Uncharacterized protein (Sec14l2) in Cavia porcellus

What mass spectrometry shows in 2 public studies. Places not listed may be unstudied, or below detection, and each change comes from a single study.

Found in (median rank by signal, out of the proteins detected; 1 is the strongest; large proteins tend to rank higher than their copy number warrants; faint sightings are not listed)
retina: rank 1600 of 6600 (1 study)
cochlea: rank 720 of 1300 (1 study)
choroid: rank 2500 of 6700 (1 study)
sclera: rank 3800 of 6100 (1 study)